**dnc-5 (DyNactin Complex component) in Caenorhabditis elegans**

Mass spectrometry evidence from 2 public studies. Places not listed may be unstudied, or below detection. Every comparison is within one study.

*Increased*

tif-1A RNAi vs control RNAi at adult day 12, in whole adult Caenorhabditis elegans worms fed E. coli HT115: quantified only in tif-1A day 12 (n=5)

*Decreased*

UV-B (60 mJ/cm2, 6 h) vs mock treatment, in whole L1 larvae of Caenorhabditis elegans (wild type N2): 1.6x (n=5)
adult day 12 vs adult day 2, both control RNAi, in whole adult Caenorhabditis elegans worms fed E. coli HT115: quantified only in control day 2 (n=5)